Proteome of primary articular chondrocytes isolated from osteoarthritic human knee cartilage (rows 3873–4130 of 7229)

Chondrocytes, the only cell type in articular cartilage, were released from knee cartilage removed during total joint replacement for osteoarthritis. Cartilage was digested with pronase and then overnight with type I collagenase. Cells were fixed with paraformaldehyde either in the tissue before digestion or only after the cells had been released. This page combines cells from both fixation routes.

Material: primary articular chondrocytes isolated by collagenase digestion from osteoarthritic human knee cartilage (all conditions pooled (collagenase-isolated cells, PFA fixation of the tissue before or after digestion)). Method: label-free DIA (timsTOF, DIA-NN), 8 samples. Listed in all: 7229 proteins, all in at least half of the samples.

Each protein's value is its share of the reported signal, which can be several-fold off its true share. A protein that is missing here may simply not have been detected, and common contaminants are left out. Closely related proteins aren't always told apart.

rank,gene,protein_name,abundance (ppm),found_in
3873,KCTD4,BTB/POZ domain-containing protein KCTD4,21,8/8
3874,PLBD1,Phospholipase B-like 1,21,8/8
3875,VSIR,V-type immunoglobulin domain-containing suppressor of T-cell activation,21,8/8
3876,TPST1,Protein-tyrosine sulfotransferase 1,21,8/8
3877,MRPS22,Small ribosomal subunit protein mS22,21,8/8
3878,PAPOLA,Poly(A) polymerase alpha,21,8/8
3879,COMMD1,COMM domain-containing protein 1,21,8/8
3880,MCM3AP,Germinal-center associated nuclear protein,21,8/8
3881,AP1S2,AP-1 complex subunit sigma-2,21,8/8
3882,NOL7,U3 small nucleolar RNA-associated protein NOL7,21,8/8
3883,RGCC,Regulator of cell cycle RGCC,21,8/8
3884,SUPT4H1,Transcription elongation factor SPT4,21,8/8
3885,EIF4ENIF1,Eukaryotic translation initiation factor 4E transporter,21,8/8
3886,CHST12,Carbohydrate sulfotransferase 12,21,8/8
3887,UBAC1,Ubiquitin-associated domain-containing protein 1,21,8/8
3888,MCRIP1,Mapk-regulated corepressor-interacting protein 1,21,8/8
3889,NFATC2,"Nuclear factor of activated T-cells, cytoplasmic 2",21,8/8
3890,RAI14,Ankycorbin,21,8/8
3891,NFU1,"NFU1 iron-sulfur cluster scaffold homolog, mitochondrial",21,8/8
3892,IFT52,Intraflagellar transport protein 52 homolog,21,8/8
3893,FXN,"Frataxin, mitochondrial",21,8/8
3894,JUP,Junction plakoglobin,21,8/8
3895,ARFRP1,ADP-ribosylation factor-related protein 1,21,8/8
3896,VAMP7,Vesicle-associated membrane protein 7,21,8/8
3897,EPHA2,Ephrin type-A receptor 2,21,8/8
3898,ACSF2,"Medium-chain acyl-CoA ligase ACSF2, mitochondrial",21,8/8
3899,EEPD1,Endonuclease/exonuclease/phosphatase family domain-containing protein 1,21,8/8
3900,SEMA3B,Semaphorin-3B,21,8/8
3901,CIAO2A,Cytosolic iron-sulfur assembly component 2A,21,8/8
3902,FIBIN,Fin bud initiation factor homolog,21,8/8
3903,GRSF1,G-rich sequence factor 1,21,8/8
3904,HMCES,Abasic site processing protein HMCES,21,8/8
3905,GABPB1,GA-binding protein subunit beta-1,21,8/8
3906,MPZL1,Myelin protein zero-like protein 1,21,8/8
3907,TBCE,Tubulin-specific chaperone E,21,8/8
3908,JMJD6,Bifunctional arginine demethylase and lysyl-hydroxylase JMJD6,21,8/8
3909,MAP1LC3B2/MAP1LC3B,Microtubule-associated protein 1 light chain 3 beta 2,21,8/8
3910,PAK4,Serine/threonine-protein kinase PAK 4,21,8/8
3911,FAM120B,Constitutive coactivator of peroxisome proliferator-activated receptor gamma,21,8/8
3912,PWP2,Periodic tryptophan protein 2 homolog,21,8/8
3913,RNF14,E3 ubiquitin-protein ligase RNF14,21,8/8
3914,UTP20,Small subunit processome component 20 homolog,21,8/8
3915,ASCC2,Activating signal cointegrator 1 complex subunit 2,21,8/8
3916,USF2,Upstream stimulatory factor 2,21,8/8
3917,EXOC8,Exocyst complex component 8,21,8/8
3918,PUS1,Pseudouridylate synthase 1 homolog,21,8/8
3919,PRPF38A,Pre-mRNA-splicing factor 38A,21,8/8
3920,SEC22A,Vesicle-trafficking protein SEC22a,21,8/8
3921,IRAK4,Interleukin-1 receptor-associated kinase 4,21,8/8
3922,CSNK1D,Casein kinase I isoform delta,21,8/8
3923,NFYB,Nuclear transcription factor Y subunit beta,21,8/8
3924,LUC7L,Putative RNA-binding protein Luc7-like 1,21,8/8
3925,STX8,Syntaxin-8,21,8/8
3926,PTRHD1,Putative peptidyl-tRNA hydrolase PTRHD1,21,8/8
3927,PPP2R2D,Serine/threonine-protein phosphatase 2A 55 kDa regulatory subunit B delta isoform,21,8/8
3928,SLC4A1AP,Kanadaptin,21,8/8
3929,SOWAHC,Ankyrin repeat domain-containing protein SOWAHC,21,8/8
3930,ANKHD1,Ankyrin repeat and KH domain-containing protein 1,21,8/8
3931,PTPN9,Tyrosine-protein phosphatase non-receptor type 9,21,8/8
3932,MAFF,Transcription factor MafF,21,8/8
3933,ZFAND1,AN1-type zinc finger protein 1,20,8/8
3934,RNF213,E3 ubiquitin-protein ligase RNF213,20,8/8
3935,OVCA2,Esterase OVCA2,20,8/8
3936,DHX16,Pre-mRNA-splicing factor ATP-dependent RNA helicase DHX16,20,8/8
3937,CHCHD6,MICOS complex subunit MIC25,20,8/8
3938,UBE2A,Ubiquitin-conjugating enzyme E2 A,20,8/8
3939,SH3RF1,E3 ubiquitin-protein ligase SH3RF1,20,8/8
3940,ATM,Serine-protein kinase ATM,20,8/8
3941,UTP4,U3 small nucleolar RNA-associated protein 4 homolog,20,8/8
3942,ZFYVE21,Zinc finger FYVE domain-containing protein 21,20,8/8
3943,POGZ,Pogo transposable element with ZNF domain,20,8/8
3944,RAB9A,Ras-related protein Rab-9A,20,8/8
3945,BBS7,BBSome complex member BBS7,20,8/8
3946,P2RX4,P2X purinoceptor 4,20,8/8
3947,CRLF3,Cytokine receptor-like factor 3,20,8/8
3948,DPP4,Dipeptidyl peptidase 4,20,8/8
3949,RNF13,E3 ubiquitin-protein ligase RNF13,20,8/8
3950,DMXL2,DmX-like protein 2,20,8/8
3951,LLPH,Protein LLP homolog,20,8/8
3952,MAPK8IP3,C-Jun-amino-terminal kinase-interacting protein 3,20,8/8
3953,MBLAC2,Acyl-coenzyme A thioesterase MBLAC2,20,8/8
3954,ACP6,Lysophosphatidic acid phosphatase type 6,20,8/8
3955,MED23,Mediator of RNA polymerase II transcription subunit 23,20,8/8
3956,UBR1,E3 ubiquitin-protein ligase UBR1,20,8/8
3957,NIFK,MKI67 FHA domain-interacting nucleolar phosphoprotein,20,8/8
3958,SLC9A6,Sodium/hydrogen exchanger 6,20,8/8
3959,SNAP29,Synaptosomal-associated protein 29,20,8/8
3960,THOC1,THO complex subunit 1,20,8/8
3961,TMLHE,"Trimethyllysine dioxygenase, mitochondrial",20,8/8
3962,CNOT6L,CCR4-NOT transcription complex subunit 6-like,20,7/8
3963,CC2D1B,Coiled-coil and C2 domain-containing protein 1B,20,8/8
3964,KIAA1755,Uncharacterized protein KIAA1755,20,8/8
3965,NPR2,Atrial natriuretic peptide receptor 2,20,8/8
3966,FIBP,Acidic fibroblast growth factor intracellular-binding protein,20,8/8
3967,TACC2,Transforming acidic coiled-coil-containing protein 2,20,8/8
3968,ODF2,Outer dense fiber protein 2,20,8/8
3969,VPS52,Vacuolar protein sorting-associated protein 52 homolog,20,8/8
3970,PPP6R2,Serine/threonine-protein phosphatase 6 regulatory subunit 2,20,8/8
3971,POLR2L,"DNA-directed RNA polymerases I, II, and III subunit RPABC5",20,8/8
3972,PPCDC,Phosphopantothenoylcysteine decarboxylase,20,8/8
3973,RIPK1,Receptor-interacting serine/threonine-protein kinase 1,20,8/8
3974,MAGI1,"Membrane-associated guanylate kinase, WW and PDZ domain-containing protein 1",20,8/8
3975,DHRS11,Dehydrogenase/reductase SDR family member 11,20,8/8
3976,SIAE,Sialate O-acetylesterase,20,8/8
3977,FOXO1,Forkhead box protein O1,20,8/8
3978,NINJ1,Ninjurin-1,20,8/8
3979,FDXR,"NADPH:adrenodoxin oxidoreductase, mitochondrial",20,8/8
3980,NBEAL1,Neurobeachin-like protein 1,20,8/8
3981,CAP2,Adenylyl cyclase-associated protein 2,20,8/8
3982,KLHL42,Kelch-like protein 42,20,8/8
3983,MINDY1,Ubiquitin carboxyl-terminal hydrolase MINDY-1,20,8/8
3984,CTR9,RNA polymerase-associated protein CTR9 homolog,20,8/8
3985,CHD1L,Chromodomain-helicase-DNA-binding protein 1-like,20,8/8
3986,IFT46,Intraflagellar transport protein 46 homolog,20,8/8
3987,PIAS2,E3 SUMO-protein ligase PIAS2,20,8/8
3988,ZNF384,Zinc finger protein 384,20,8/8
3989,LSM14B,Protein LSM14 homolog B,20,8/8
3990,GPD1,"Glycerol-3-phosphate dehydrogenase [NAD(+)], cytoplasmic",20,8/8
3991,AKT3,RAC-gamma serine/threonine-protein kinase,20,8/8
3992,HSD17B8,(3R)-3-hydroxyacyl-CoA dehydrogenase,20,8/8
3993,NUMBL,Numb-like protein,20,8/8
3994,TRIM65,E3 ubiquitin-protein ligase TRIM65,20,8/8
3995,SCRG1,Scrapie-responsive protein 1,20,8/8
3996,PRR14,Proline-rich protein 14,20,8/8
3997,INPP4B,Inositol polyphosphate 4-phosphatase type II,20,8/8
3998,NFIA,Nuclear factor 1 A-type,20,8/8
3999,LRRC58,Leucine-rich repeat-containing protein 58,20,7/8
4000,DHX29,ATP-dependent RNA helicase DHX29,20,8/8
4001,MAP7D1,MAP7 domain-containing protein 1,20,8/8
4002,EGLN1,Egl nine homolog 1,20,8/8
4003,LRRC1,Leucine-rich repeat-containing protein 1,20,8/8
4004,UBAP2,Ubiquitin-associated protein 2,20,8/8
4005,STRIP1,Striatin-interacting protein 1,20,8/8
4006,ABT1,Activator of basal transcription 1,20,6/8
4007,LRWD1,Leucine-rich repeat and WD repeat-containing protein 1,20,8/8
4008,NGLY1,Peptide-N(4)-(N-acetyl-beta-glucosaminyl)asparagine amidase,20,8/8
4009,DHX36,ATP-dependent DNA/RNA helicase DHX36,20,8/8
4010,SMAD4,Mothers against decapentaplegic homolog 4,20,8/8
4011,OGFR,Opioid growth factor receptor,20,8/8
4012,ACVR1,Activin receptor type-1,20,8/8
4013,VPS39,Vam6/Vps39-like protein,20,8/8
4014,EML4,Echinoderm microtubule-associated protein-like 4,20,8/8
4015,CYP1B1,Cytochrome P450 1B1,20,8/8
4016,PSMG4,Proteasome assembly chaperone 4,20,8/8
4017,TBX15,T-box transcription factor TBX15,20,8/8
4018,ZNF385A,Zinc finger protein 385A,20,8/8
4019,SERPINA5,Plasma serine protease inhibitor,20,8/8
4020,SPG21,Maspardin,20,8/8
4021,HSF1,Heat shock factor protein 1,20,8/8
4022,ATP9A,Probable phospholipid-transporting ATPase IIA,19,8/8
4023,GGT7,Glutathione hydrolase 7,19,8/8
4024,RFC4,Replication factor C subunit 4,19,8/8
4025,SLC16A7,Monocarboxylate transporter 2,19,8/8
4026,DDX39A,ATP-dependent RNA helicase DDX39A,19,8/8
4027,NEDD4,E3 ubiquitin-protein ligase NEDD4,19,8/8
4028,PUM1,Pumilio homolog 1,19,8/8
4029,TUBA1A,Tubulin alpha-1A chain,19,8/8
4030,RFLNA,Refilin-A,19,8/8
4031,TBC1D23,TBC1 domain family member 23,19,8/8
4032,DNAJB14,DnaJ homolog subfamily B member 14,19,8/8
4033,RAB6B,Ras-related protein Rab-6B,19,8/8
4034,HTT,Huntingtin,19,8/8
4035,RPAIN,RPA-interacting protein,19,8/8
4036,DVL3,Segment polarity protein dishevelled homolog DVL-3,19,8/8
4037,IL6ST,Interleukin-6 receptor subunit beta,19,8/8
4038,FRYL,Protein furry homolog-like,19,8/8
4039,DUSP12,Dual specificity protein phosphatase 12,19,8/8
4040,PTPRF,Receptor-type tyrosine-protein phosphatase F,19,8/8
4041,ARL2BP,ADP-ribosylation factor-like protein 2-binding protein,19,8/8
4042,HEATR5A,HEAT repeat-containing protein 5A,19,8/8
4043,PIH1D1,PIH1 domain-containing protein 1,19,8/8
4044,SOST,Sclerostin,19,8/8
4045,DGUOK,"Deoxyguanosine kinase, mitochondrial",19,8/8
4046,XAB2,Pre-mRNA-splicing factor SYF1,19,8/8
4047,RFT1,Man(5)GlcNAc(2)-PP-dolichol translocation protein RFT1,19,8/8
4048,WDR12,Ribosome biogenesis protein WDR12,19,8/8
4049,HERC1,Probable E3 ubiquitin-protein ligase HERC1,19,8/8
4050,MRPL12,Large ribosomal subunit protein bL12m,19,8/8
4051,RDH13,Retinol dehydrogenase 13,19,8/8
4052,MRPL17,Large ribosomal subunit protein bL17m,19,8/8
4053,MOCS2,Molybdopterin synthase catalytic subunit,19,8/8
4054,PIBF1,Progesterone-induced-blocking factor 1,19,7/8
4055,SYMPK,Symplekin,19,8/8
4056,DGKZ,Diacylglycerol kinase zeta,19,8/8
4057,CIC,Protein capicua homolog,19,8/8
4058,TMUB1,Transmembrane and ubiquitin-like domain-containing protein 1,19,8/8
4059,CFDP1,Craniofacial development protein 1,19,8/8
4060,PALD1,Paladin,19,8/8
4061,REPS1,RalBP1-associated Eps domain-containing protein 1,19,8/8
4062,EXOSC9,Exosome complex component RRP45,19,8/8
4063,ANKMY2,Ankyrin repeat and MYND domain-containing protein 2,19,8/8
4064,RPRD1A,Regulation of nuclear pre-mRNA domain-containing protein 1A,19,8/8
4065,ACBD5,Acyl-CoA-binding domain-containing protein 5,19,8/8
4066,ACADSB,"Short/branched chain specific acyl-CoA dehydrogenase, mitochondrial",19,8/8
4067,SLC35F6,Solute carrier family 35 member F6,19,8/8
4068,MEF2C,Myocyte-specific enhancer factor 2C,19,8/8
4069,INTS3,Integrator complex subunit 3,19,8/8
4070,STAT5A,Signal transducer and activator of transcription 5A,19,8/8
4071,NOP9,Nucleolar protein 9,19,8/8
4072,CHM,Rab proteins geranylgeranyltransferase component A 1,19,8/8
4073,CDK5RAP2,CDK5 regulatory subunit-associated protein 2,19,8/8
4074,TRIM4,E3 ubiquitin-protein ligase TRIM4,19,8/8
4075,TRIM21,E3 ubiquitin-protein ligase TRIM21,19,8/8
4076,MICALL1,MICAL-like protein 1,19,8/8
4077,OTULIN,Ubiquitin thioesterase otulin,19,8/8
4078,AMOTL1,Angiomotin-like protein 1,19,8/8
4079,WDR26,WD repeat-containing protein 26,19,8/8
4080,MRPL41,Large ribosomal subunit protein mL41,19,8/8
4081,FGFR1,Fibroblast growth factor receptor 1,19,8/8
4082,TAB1,TGF-beta-activated kinase 1 and MAP3K7-binding protein 1,19,8/8
4083,RB1CC1,RB1-inducible coiled-coil protein 1,19,8/8
4084,TLE3,Transducin-like enhancer protein 3,19,8/8
4085,ERCC2,General transcription and DNA repair factor IIH helicase subunit XPD,19,8/8
4086,BAD,Bcl2-associated agonist of cell death,19,8/8
4087,RNF121,E3 ubiquitin ligase RNF121,19,8/8
4088,GRIPAP1,GRIP1-associated protein 1,19,8/8
4089,MSRB3,Methionine-R-sulfoxide reductase B3,19,8/8
4090,PPP1R3E,Protein phosphatase 1 regulatory subunit 3E,19,8/8
4091,LCLAT1,Lysocardiolipin acyltransferase 1,19,8/8
4092,NUDT19,Acyl-coenzyme A diphosphatase NUDT19,19,8/8
4093,CLYBL,"Citramalyl-CoA lyase, mitochondrial",19,8/8
4094,MRPL46,Large ribosomal subunit protein mL46,19,8/8
4095,TSFM,"Elongation factor Ts, mitochondrial",19,8/8
4096,RBCK1,RanBP-type and C3HC4-type zinc finger-containing protein 1,19,8/8
4097,RSF1,Remodeling and spacing factor 1,19,8/8
4098,GEM,GTP-binding protein GEM,19,8/8
4099,MTRR,Methionine synthase reductase,19,8/8
4100,SYNJ2,Synaptojanin-2,19,8/8
4101,LPCAT1,Lysophosphatidylcholine acyltransferase 1,19,8/8
4102,ISLR,Immunoglobulin superfamily containing leucine-rich repeat protein,19,8/8
4103,TMPPE,Transmembrane protein with metallophosphoesterase domain,19,8/8
4104,DTNBP1,Dysbindin,19,8/8
4105,C15orf40,UPF0235 protein C15orf40,19,8/8
4106,NXT1,NTF2-related export protein 1,19,8/8
4107,MCMBP,Mini-chromosome maintenance complex-binding protein,19,8/8
4108,EPHB4,Ephrin type-B receptor 4,19,8/8
4109,MRPL39,Large ribosomal subunit protein mL39,19,8/8
4110,ADNP,Activity-dependent neuroprotector homeobox protein,19,8/8
4111,EVA1B,Protein eva-1 homolog B,19,8/8
4112,TMEM147,BOS complex subunit TMEM147,19,8/8
4113,RBM15B,Putative RNA-binding protein 15B,19,8/8
4114,UBR2,E3 ubiquitin-protein ligase UBR2,19,8/8
4115,IMP3,U3 small nucleolar ribonucleoprotein protein IMP3,19,8/8
4116,RABIF,Guanine nucleotide exchange factor MSS4,19,8/8
4117,PPWD1,Peptidylprolyl isomerase domain and WD repeat-containing protein 1,19,8/8
4118,ELF1,ETS-related transcription factor Elf-1,19,8/8
4119,JAK1,Tyrosine-protein kinase JAK1,19,8/8
4120,SDR39U1,Epimerase family protein SDR39U1,19,8/8
4121,LPCAT3,Lysophospholipid acyltransferase 5,19,8/8
4122,UBQLN4,Ubiquilin-4,19,8/8
4123,NOSIP,Nitric oxide synthase-interacting protein,19,8/8
4124,B3GALT6,"Beta-1,3-galactosyltransferase 6",19,8/8
4125,APOL2,Apolipoprotein L2,19,8/8
4126,PBRM1,Protein polybromo-1,19,8/8
4127,NT5DC2,5'-nucleotidase domain-containing protein 2,19,8/8
4128,ZC3H4,Zinc finger CCCH domain-containing protein 4,19,8/8
4129,RTL8C,Retrotransposon Gag-like protein 8C,19,8/8
4130,RPS6KB1,Ribosomal protein S6 kinase beta-1,19,8/8